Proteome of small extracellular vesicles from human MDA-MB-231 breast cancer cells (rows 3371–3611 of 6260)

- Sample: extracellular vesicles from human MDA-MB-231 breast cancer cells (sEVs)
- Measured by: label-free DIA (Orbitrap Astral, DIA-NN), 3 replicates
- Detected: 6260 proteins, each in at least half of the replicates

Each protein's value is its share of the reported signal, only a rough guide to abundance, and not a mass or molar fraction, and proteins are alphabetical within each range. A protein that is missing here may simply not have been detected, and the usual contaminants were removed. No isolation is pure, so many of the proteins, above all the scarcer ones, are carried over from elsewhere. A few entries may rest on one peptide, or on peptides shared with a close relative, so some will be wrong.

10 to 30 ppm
Phospholipid-transporting ATPase ABCA3 (ABCA3) [Q99758]: annotated in: endosome and multivesicular body membrane; BRISC complex subunit Abraxas 2 (ABRAXAS2) [Q15018]: annotated in: cytoplasm and nucleus; Complex I assembly factor ACAD9, mitochondrial (ACAD9) [Q9H845]: annotated in: mitochondrion; Acyl-coenzyme A thioesterase 13 (ACOT13) [Q9NPJ3]: annotated in: cytoplasm and cytosol; Actin, alpha skeletal muscle (ACTA1) [P68133]: annotated in: cytoplasm and cytoskeleton; Activin receptor type-1B (ACVR1B) [P36896]: annotated in: cell membrane; Disintegrin and metalloproteinase domain-containing protein 8 (ADAM8) [P78325]: annotated in: membrane; ADAMTS-like protein 1 (ADAMTSL1) [Q8N6G6]: annotated in: secreted and extracellular space; Adenylate cyclase type 3 (ADCY3) [O60266]: annotated in: cell membrane and cytoplasm.
Mitochondrial inner membrane m-AAA protease component AFG3L2 (AFG3L2) [Q9Y4W6]: annotated in: mitochondrion; Adenylate kinase isoenzyme 6 (AK6) [Q9Y3D8]: annotated in: cytoplasm and nucleus; Cytosolic 10-formyltetrahydrofolate dehydrogenase (ALDH1L1) [O75891]: annotated in: cytoplasm and cytosol; Delta-1-pyrroline-5-carboxylate dehydrogenase, mitochondrial (ALDH4A1) [P30038]: annotated in: mitochondrion; Ankyrin repeat domain-containing protein 33B (ANKRD33B) [A6NCL7]; Ankyrin repeat domain-containing protein 46 (ANKRD46) [Q86W74]: annotated in: membrane; Arfaptin-1 (ARFIP1) [P53367]: annotated in: Golgi; Rho guanine nucleotide exchange factor 10 (ARHGEF10) [O15013]; E3 ubiquitin-protein ligase ARIH2 (ARIH2) [O95376]: annotated in: nucleus and cytoplasm.
ADP-ribosylation factor-like protein 6-interacting protein 1 (ARL6IP1) [Q15041]: annotated in: endomembrane system and endoplasmic reticulum; Transcriptional regulator ATRX (ATRX) [P46100]: annotated in: nucleus and chromosome; Aurora kinase B (AURKB) [Q96GD4]: annotated in: nucleus and chromosome; BAR/IMD domain-containing adapter protein 2-like 1 (BAIAP2L1) [Q9UHR4]: annotated in: cytoplasm and cytoskeleton; Protein bicaudal D homolog 2 (BICD2) [Q8TD16]: annotated in: Golgi and cytoplasm; TATA-binding protein-associated factor 172 (BTAF1) [O14981]: annotated in: nucleus; C1GALT1-specific chaperone 1 (C1GALT1C1) [Q96EU7]: annotated in: membrane; Uncharacterized protein C1orf198 (C1orf198) [Q9H425]: annotated in: cytoplasm; Cell division cycle and apoptosis regulator protein 1 (CCAR1) [Q8IX12]: annotated in: cytoplasm and perinuclear region.
Borealin (CDCA8) [Q53HL2]: annotated in: nucleus and nucleolus; Chromatin accessibility complex protein 1 (CHRAC1) [Q9NRG0]: annotated in: nucleus; Creatine kinase M-type (CKM) [P06732]: annotated in: cytoplasm; Chloride channel protein 2 (CLCN2) [P51788]: annotated in: cell membrane and basolateral cell membrane; Collectin-10 (COLEC10) [Q9Y6Z7]: annotated in: secreted and Golgi; COMM domain-containing protein 2 (COMMD2) [Q86X83]: annotated in: cytoplasm; Atypical kinase COQ8A, mitochondrial (COQ8A) [Q8NI60]: annotated in: mitochondrion; Coronin-2A (CORO2A) [Q92828]; Carboxypeptidase N catalytic chain (CPN1) [P15169]: annotated in: secreted and extracellular space.
Cleavage stimulation factor subunit 2 (CSTF2) [P33240]: annotated in: nucleus; Cytoplasmic tRNA 2-thiolation protein 2 (CTU2) [Q2VPK5]: annotated in: cytoplasm; CUE domain-containing protein 1 (CUEDC1) [Q9NWM3]; Aspartate--tRNA ligase, mitochondrial (DARS2) [Q6PI48]: annotated in: mitochondrion; DCN1-like protein 1 (DCUN1D1) [Q96GG9]: annotated in: nucleus and cytoplasm; Delta(24)-sterol reductase (DHCR24) [Q15392]: annotated in: endoplasmic reticulum and Golgi; Diablo IAP-binding mitochondrial protein (DIABLO) [Q9NR28]: annotated in: mitochondrion and cytoplasm; DIS3-like exonuclease 2 (DIS3L2) [Q8IYB7]: annotated in: cytoplasm and p-body; Disks large homolog 3 (DLG3) [Q92796].
Dedicator of cytokinesis protein 4 (DOCK4) [Q8N1I0]: annotated in: cell membrane and cell projection; Early endosome antigen 1 (EEA1) [Q15075]: annotated in: cytoplasm and early endosome membrane; EGF-containing fibulin-like extracellular matrix protein 1 (EFEMP1) [Q12805]: annotated in: secreted and extracellular space; Very long chain fatty acid elongase 5 (ELOVL5) [Q9NYP7]: annotated in: endoplasmic reticulum and cell projection; Echinoderm microtubule-associated protein-like 3 (EML3) [Q32P44]: annotated in: cytoplasm and cytoskeleton; Enolase-phosphatase E1 (ENOPH1) [Q9UHY7]: annotated in: cytoplasm and nucleus; Transcription and mRNA export factor ENY2 (ENY2) [Q9NPA8]: annotated in: nucleus and nucleoplasm; Ephrin type-B receptor 3 (EPHB3) [P54753]: annotated in: cell membrane and cell projection; Endoplasmic reticulum aminopeptidase 1 (ERAP1) [Q9NZ08]: annotated in: endoplasmic reticulum.
Exosome complex component RRP45 (EXOSC9) [Q06265]: annotated in: cytoplasm and nucleus; Exostosin-like 2 (EXTL2) [Q9UBQ6]: annotated in: endoplasmic reticulum and secreted; Proteinase-activated receptor 4 (F2RL3) [Q96RI0]: annotated in: cell membrane; FAS-associated factor 1 (FAF1) [Q9UNN5]: annotated in: nucleus; Ribitol 5-phosphate transferase FKRP (FKRP) [Q9H9S5]: annotated in: Golgi and secreted; Fibroblast growth factor receptor substrate 2 (FRS2) [Q8WU20]: annotated in: endomembrane system; pre-rRNA 2'-O-ribose RNA methyltransferase FTSJ3 (FTSJ3) [Q8IY81]: annotated in: nucleus and nucleolus; Gamma-aminobutyric acid receptor-associated protein (GABARAP) [O95166]: annotated in: cytoplasmic vesicle and autophagosome membrane; Transcriptional repressor p66-beta (GATAD2B) [Q8WXI9]: annotated in: nucleus and chromosome.
Guanylate-binding protein 1 (GBP1) [P32455]: annotated in: cytoplasmic vesicle membrane and Golgi; ARF GTPase-activating protein GIT1 (GIT1) [Q9Y2X7]: annotated in: cytoplasm and synapse; D-glucuronyl C5-epimerase (GLCE) [O94923]: annotated in: Golgi; Glycolipid transfer protein (GLTP) [Q9NZD2]: annotated in: cytoplasm; Golgin subfamily A member 5 (GOLGA5) [Q8TBA6]: annotated in: Golgi; Transcription initiation factor IIA subunit 2 (GTF2A2) [P52657]: annotated in: nucleus; Histone H2B type 1-A (H2BC1) [Q96A08]: annotated in: nucleus and chromosome; Histone deacetylase 1 (HDAC1) [Q13547]: annotated in: nucleus; Protein Hook homolog 3 (HOOK3) [Q86VS8]: annotated in: cytoplasm and cytoskeleton.
Insulin-like growth factor-binding protein 7 (IGFBP7) [Q16270]: annotated in: secreted; NF-kappa-B essential modulator (IKBKG) [Q9Y6K9]: annotated in: cytoplasm and nucleus; Interleukin-18 (IL18) [Q14116]: annotated in: cytoplasm and cytosol; L-amino-acid oxidase (IL4I1) [Q96RQ9]: annotated in: secreted and lysosome; Interleukin-6 (IL6) [P05231]: annotated in: secreted; Integrator complex subunit 11 (INTS11) [Q5TA45]: annotated in: nucleus and cytoplasm; Integrator complex subunit 3 (INTS3) [Q68E01]: annotated in: nucleus and cytoplasm; Integrator complex subunit 7 (INTS7) [Q9NVH2]: annotated in: nucleus and chromosome; Integrator complex subunit 9 (INTS9) [Q9NV88]: annotated in: nucleus and cytoplasm.
Importin-13 (IPO13) [O94829]: annotated in: cytoplasm and nucleus; Interleukin-1 receptor-associated kinase 1 (IRAK1) [P51617]: annotated in: cytoplasm and nucleus; Jupiter microtubule associated homolog 2 (JPT2) [Q9H910]: annotated in: cytoplasm and nucleus; Voltage-gated potassium channel subunit beta-2 (KCNAB2) [Q13303]: annotated in: cytoplasm and membrane; Kinesin-like protein KIF14 (KIF14) [Q15058]: annotated in: nucleus and cytoplasm; Chromosome-associated kinesin KIF4A (KIF4A) [O95239]: annotated in: nucleus and cytoplasm; Small kinetochore-associated protein (KNSTRN) [Q9Y448]: annotated in: nucleus and chromosome; Kynurenine--oxoglutarate transaminase 1 (KYAT1) [Q16773]: annotated in: cytoplasm and cytosol; La-related protein 4 (LARP4) [Q71RC2]: annotated in: cytoplasm and stress granule.
Galectin-related protein (LGALSL) [Q3ZCW2]; Leucine-rich repeat-containing G-protein coupled receptor 4 (LGR4) [Q9BXB1]: annotated in: cell membrane; LHFPL tetraspan subfamily member 2 protein (LHFPL2) [Q6ZUX7]: annotated in: membrane; DNA ligase 4 (LIG4) [P49917]: annotated in: nucleus; LIM domain and actin-binding protein 1 (LIMA1) [Q9UHB6]: annotated in: cytoplasm and cell junction; Lysophosphatidic acid receptor 1 (LPAR1) [Q92633]: annotated in: cell surface and cell membrane; Leucine-rich repeats and immunoglobulin-like domains protein 1 (LRIG1) [Q96JA1]: annotated in: cell membrane; U6 snRNA-associated Sm-like protein LSm7 (LSM7) [Q9UK45]: annotated in: nucleus; Mitogen-activated protein kinase kinase kinase 2 (MAP3K2) [Q9Y2U5]: annotated in: cytoplasm and nucleus.
Mitogen-activated protein kinase kinase kinase 4 (MAP3K4) [Q9Y6R4]: annotated in: cytoplasm and perinuclear region; S-adenosylmethionine synthase isoform type-1 (MAT1A) [Q00266]; Midasin (MDN1) [Q9NU22]: annotated in: nucleus and nucleolus; Mediator of RNA polymerase II transcription subunit 16 (MED16) [Q9Y2X0]: annotated in: nucleus; Sodium-dependent glucose transporter 1 (MFSD4B) [Q5TF39]: annotated in: apical cell membrane; Microsomal glutathione S-transferase 1 (MGST1) [P10620]: annotated in: endoplasmic reticulum and mitochondrion; MOB kinase activator 3A (MOB3A) [Q96BX8]; Molybdenum cofactor sulfurase (MOCOS) [Q96EN8]; Helicase MOV-10 (MOV10) [Q9HCE1]: annotated in: cytoplasm and p-body.
Mitochondrial ribosome-associated GTPase 1 (MTG1) [Q9BT17]: annotated in: mitochondrion; Mevalonate kinase (MVK) [Q03426]: annotated in: cytoplasm and peroxisome; N-alpha-acetyltransferase 30 (NAA30) [Q147X3]: annotated in: cytoplasm and nucleus; Nucleus accumbens-associated protein 1 (NACC1) [Q96RE7]: annotated in: nucleus and cytoplasm; Alpha-N-acetylglucosaminidase (NAGLU) [P54802]: annotated in: lysosome; NAD(P)H-hydrate epimerase (NAXE) [Q8NCW5]: annotated in: mitochondrion and secreted; Next to BRCA1 gene 1 protein (NBR1) [Q14596]: annotated in: cytoplasm and cytoplasmic vesicle; Condensin-2 complex subunit G2 (NCAPG2) [Q86XI2]: annotated in: nucleus; Neurochondrin (NCDN) [Q9UBB6]: annotated in: cytoplasm and cytosol.
SH2/SH3 adapter protein NCK1 (NCK1) [P16333]: annotated in: cytoplasm and endoplasmic reticulum; Cytoplasmic protein NCK2 (NCK2) [O43639]: annotated in: cytoplasm and endoplasmic reticulum; Kinetochore protein NDC80 homolog (NDC80) [O14777]: annotated in: nucleus and chromosome; Bifunctional heparan sulfate N-deacetylase/N-sulfotransferase 1 (NDST1) [P52848]: annotated in: Golgi; Nuclear factor NF-kappa-B p105 subunit (NFKB1) [P19838]: annotated in: cytoplasm and nucleus; Nuclear transcription factor Y subunit beta (NFYB) [P25208]: annotated in: nucleus; H/ACA ribonucleoprotein complex subunit 2 (NHP2) [Q9NX24]: annotated in: nucleus and nucleolus; Nucleoside diphosphate kinase 6 (NME6) [O75414]; N-myc-interactor (NMI) [Q13287]: annotated in: cytoplasm and nucleus.
Nucleolar complex protein 3 homolog (NOC3L) [Q8WTT2]: annotated in: nucleus and nucleolus; Nucleolar protein 11 (NOL11) [Q9H8H0]: annotated in: nucleus and nucleolus; Nucleoplasmin-3 (NPM3) [O75607]: annotated in: nucleus and nucleolus; Netrin-4 (NTN4) [Q9HB63]: annotated in: secreted and extracellular space; NEDD8 ultimate buster 1 (NUB1) [Q9Y5A7]: annotated in: nucleus; Nucleoporin p54 (NUP54) [Q7Z3B4]: annotated in: nucleus and nuclear pore complex; Nucleoredoxin (NXN) [Q6DKJ4]: annotated in: cytoplasm and cytosol; OCIA domain-containing protein 1 (OCIAD1) [Q9NX40]: annotated in: endosome; 2-oxoglutarate dehydrogenase complex component E1 (OGDH) [Q02218]: annotated in: mitochondrion and nucleus.
Opioid growth factor receptor-like protein 1 (OGFRL1) [Q5TC84]; Oligophrenin-1 (OPHN1) [O60890]: annotated in: postsynapse and presynapse; OTU domain-containing protein 4 (OTUD4) [Q01804]: annotated in: cytoplasm and nucleus; Ubiquitin thioesterase otulin (OTULIN) [Q96BN8]: annotated in: cytoplasm; Mitochondrial inner membrane protein OXA1L (OXA1L) [Q15070]: annotated in: mitochondrion; Peptidyl-glycine alpha-amidating monooxygenase (PAM) [P19021]: annotated in: cytoplasmic vesicle and secretory vesicle membrane; Protein mono-ADP-ribosyltransferase PARP14 (PARP14) [Q460N5]: annotated in: nucleus and cytoplasm; Protocadherin gamma-B2 (PCDHGB2) [Q9Y5G2]: annotated in: cell membrane; Phosducin-like protein 3 (PDCL3) [Q9H2J4]: annotated in: cytoplasm and perinuclear region.
Platelet-derived growth factor receptor beta (PDGFRB) [P09619]: annotated in: cell membrane and cytoplasmic vesicle; Pyridoxal-dependent decarboxylase domain-containing protein 1 (PDXDC1) [Q6P996]; Chronophin (PDXP) [Q96GD0]: annotated in: cytoplasm and cytosol; Pescadillo homolog (PES1) [O00541]: annotated in: nucleus and nucleolus; Prefoldin subunit 5 (PFDN5) [Q99471]: annotated in: nucleus and cytoplasm; Glucose 1,6-bisphosphate synthase (PGM2L1) [Q6PCE3]: annotated in: cytoplasm and cytosol; PHD finger protein 1 (PHF1) [O43189]: annotated in: nucleus and cytoplasm; Phosphatidylinositol transfer protein alpha isoform (PITPNA) [Q00169]: annotated in: cytoplasm and nucleus; Plexin-B1 (PLXNB1) [O43157]: annotated in: cell membrane and secreted.
Patatin-like phospholipase domain-containing protein 6 (PNPLA6) [Q8IY17]: annotated in: endoplasmic reticulum; Polyribonucleotide nucleotidyltransferase 1, mitochondrial (PNPT1) [Q8TCS8]: annotated in: cytoplasm and mitochondrion; Liprin-alpha-1 (PPFIA1) [Q13136]: annotated in: cytoplasm and cell cortex; Palmitoyl-protein thioesterase 1 (PPT1) [P50897]: annotated in: lysosome and secreted; Pre-mRNA-splicing factor 38A (PRPF38A) [Q8NAV1]: annotated in: nucleus; Prostaglandin reductase 1 (PTGR1) [Q14914]: annotated in: cytoplasm; Queuosine 5'-phosphate N-glycosylase/hydrolase (QNG1) [Q5T6V5]; Ras-related protein Rab-1A (RAB1A) [P62820]: annotated in: Golgi and endoplasmic reticulum; Rap1 GTPase-GDP dissociation stimulator 1 (RAP1GDS1) [P52306]: annotated in: cytoplasm and cytosol.
Rap guanine nucleotide exchange factor 6 (RAPGEF6) [Q8TEU7]: annotated in: cytoplasm and cell membrane; Antiviral innate immune response receptor RIG-I (RIGI) [O95786]: annotated in: cytoplasm and cell projection; Ribosomal oxygenase 2 (RIOX2) [Q8IUF8]: annotated in: nucleus and nucleolus; E3 ubiquitin-protein ligase RNF144B (RNF144B) [Q7Z419]: annotated in: mitochondrion and cytoplasm; E3 ubiquitin-protein ligase BRE1B (RNF40) [O75150]: annotated in: nucleus; Large ribosomal subunit protein eL19 (RPL19) [P84098]: annotated in: cytoplasm; Pseudouridylate synthase RPUSD4, mitochondrial (RPUSD4) [Q96CM3]: annotated in: mitochondrion and nucleus; RUS family member 1 (RUSF1) [Q96GQ5]: annotated in: membrane; Serum amyloid A-4 protein (SAA4) [P35542]: annotated in: secreted.
Protein strawberry notch homolog 1 (SBNO1) [A3KN83]: annotated in: nucleus; Sodium channel protein type 5 subunit alpha (SCN5A) [Q14524]: annotated in: cell membrane and cytoplasm; SEC14-like protein 1 (SEC14L1) [Q92503]: annotated in: cytoplasm and Golgi; Translocation protein SEC62 (SEC62) [Q99442]: annotated in: endoplasmic reticulum; Protein SERAC1 (SERAC1) [Q96JX3]: annotated in: mitochondrion and endoplasmic reticulum; SH2 domain-containing protein 4A (SH2D4A) [Q9H788]: annotated in: cytoplasm; Signal-induced proliferation-associated protein 1 (SIPA1) [Q96FS4]: annotated in: nucleus and cytoplasm; Superkiller complex protein 8 (SKIC8) [Q9GZS3]: annotated in: nucleus and cytoplasm; Long-chain fatty acid transport protein 4 (SLC27A4) [Q6P1M0]: annotated in: endoplasmic reticulum.
Proton-coupled zinc antiporter SLC30A5 (SLC30A5) [Q8TAD4]: annotated in: Golgi and cytoplasmic vesicle; Lysosomal amino acid transporter 1 homolog (SLC66A1) [Q6ZP29]: annotated in: lysosome; Small integral membrane protein 7 (SMIM7) [Q9BQ49]: annotated in: membrane; N-lysine methyltransferase SMYD2 (SMYD2) [Q9NRG4]: annotated in: cytoplasm and cytosol; Sortilin-related receptor (SORL1) [Q92673]: annotated in: Golgi and endosome membrane; Nuclear body protein SP140-like protein (SP140L) [Q9H930]; Sperm protein associated with the nucleus on the X chromosome B1 (SPANXB1) [Q9NS25]: annotated in: cytoplasm and nucleus; Sperm protein associated with the nucleus on the X chromosome D (SPANXD) [Q9BXN6]: annotated in: cytoplasm and nucleus; SPATS2-like protein (SPATS2L) [Q9NUQ6]: annotated in: cytoplasm and nucleus.
Spatacsin (SPG11) [Q96JI7]: annotated in: cytoplasm and cytosol; CMP-N-acetylneuraminate-beta-galactosamide-alpha-2,3-sialyltransferase 1 (ST3GAL1) [Q11201]: annotated in: Golgi and secreted; Cohesin subunit SA-1 (STAG1) [Q8WVM7]: annotated in: nucleus and chromosome; Signal transducer and activator of transcription 2 (STAT2) [P52630]: annotated in: cytoplasm and nucleus; TBC1 domain family member 23 (TBC1D23) [Q9NUY8]: annotated in: Golgi and cytoplasmic vesicle; Tubulin-specific chaperone C (TBCC) [Q15814]: annotated in: cytoplasm; Transducin beta-like protein 2 (TBL2) [Q9Y4P3]; Transcription factor A, mitochondrial (TFAM) [Q00059]: annotated in: mitochondrion; tRNA (guanine(6)-N(2))-methyltransferase THUMP3 (THUMPD3) [Q9BV44]: annotated in: cytoplasm.
Toll-like receptor 6 (TLR6) [Q9Y2C9]: annotated in: cell membrane and cytoplasmic vesicle; Calcium load-activated calcium channel (TMCO1) [Q9UM00]: annotated in: endoplasmic reticulum and Golgi; Protein kish-B (TMEM167B) [Q9NRX6]: annotated in: Golgi; Transmembrane protein 184C (TMEM184C) [Q9NVA4]: annotated in: membrane; Transmembrane protein 205 (TMEM205) [Q6UW68]: annotated in: membrane; Transmembrane protein 50B (TMEM50B) [P56557]: annotated in: endoplasmic reticulum and Golgi; Mitochondrial import receptor subunit TOM70 (TOMM70) [O94826]: annotated in: mitochondrion; Torsin-1A-interacting protein 1 (TOR1AIP1) [Q5JTV8]: annotated in: nucleus; Torsin-1A-interacting protein 2 (TOR1AIP2) [Q8NFQ8]: annotated in: endoplasmic reticulum and nucleus.
Cellular tumor antigen p53 (TP53) [P04637]: annotated in: cytoplasm and nucleus; Apoptosis-stimulating of p53 protein 2 (TP53BP2) [Q13625]: annotated in: cytoplasm and perinuclear region; Tumor protein D52 (TPD52) [P55327]; Tripeptidyl-peptidase 2 (TPP2) [P29144]: annotated in: cytoplasm and nucleus; Tumor necrosis factor receptor type 1-associated DEATH domain protein (TRADD) [Q15628]: annotated in: nucleus and cytoplasm; TNF receptor-associated factor 2 (TRAF2) [Q12933]: annotated in: cytoplasm; Translocating chain-associated membrane protein 1 (TRAM1) [Q15629]: annotated in: endoplasmic reticulum; Trafficking protein particle complex subunit 12 (TRAPPC12) [Q8WVT3]: annotated in: endoplasmic reticulum and nucleus; E3 ubiquitin-protein ligase TRIM33 (TRIM33) [Q9UPN9]: annotated in: nucleus.
tRNA dimethylallyltransferase (TRIT1) [Q9H3H1]: annotated in: mitochondrion and cytoplasm; Transient receptor potential cation channel subfamily M member 4 (TRPM4) [Q8TD43]: annotated in: cell membrane and endoplasmic reticulum; tRNA-splicing endonuclease subunit Sen34 (TSEN34) [Q9BSV6]: annotated in: nucleus and nucleolus; Tetraspanin-8 (TSPAN8) [P19075]: annotated in: cell membrane; Dual specificity protein kinase TTK (TTK) [P33981]; Terminal uridylyltransferase 7 (TUT7) [Q5VYS8]: annotated in: cytoplasm; Alpha-taxilin (TXLNA) [P40222]; Thymidine phosphorylase (TYMP) [P19971]; Ubiquitin-conjugating enzyme E2 T (UBE2T) [Q9NPD8]: annotated in: nucleus.
Regulator of nonsense transcripts 2 (UPF2) [Q9HAU5]: annotated in: cytoplasm and perinuclear region; Ubiquitin carboxyl-terminal hydrolase 34 (USP34) [Q70CQ2]; Ubiquitin carboxyl-terminal hydrolase 9Y (USP9Y) [O00507]; Vesicle-associated membrane protein-associated protein B/C (VAPB) [O95292]: annotated in: endoplasmic reticulum; Very low-density lipoprotein receptor (VLDLR) [P98155]: annotated in: cell membrane and membrane; Vacuolar protein sorting-associated protein 52 homolog (VPS52) [Q8N1B4]: annotated in: Golgi and endosome membrane; WASH complex subunit 2A (WASHC2A) [Q641Q2]: annotated in: early endosome membrane and cell membrane; WD repeat-containing protein 5 (WDR5) [P61964]: annotated in: nucleus; WD repeat-containing protein 75 (WDR75) [Q8IWA0]: annotated in: nucleus and nucleolus.
WAS/WASL-interacting protein family member 2 (WIPF2) [Q8TF74]: annotated in: cytoplasm and cytoskeleton; NEDD4-like E3 ubiquitin-protein ligase WWP1 (WWP1) [Q9H0M0]: annotated in: cytoplasm and cell membrane; Exportin-4 (XPO4) [Q9C0E2]: annotated in: cytoplasm and nucleus; YTH domain-containing family protein 2 (YTHDF2) [Q9Y5A9]: annotated in: cytoplasm and cytosol; Palmitoyltransferase ZDHHC12 (ZDHHC12) [Q96GR4]: annotated in: Golgi and endoplasmic reticulum; Lateral signaling target protein 2 homolog (ZFYVE28) [Q9HCC9]: annotated in: cytoplasm and cytosol; Zinc finger Ran-binding domain-containing protein 2 (ZRANB2) [O95218]: annotated in: nucleus.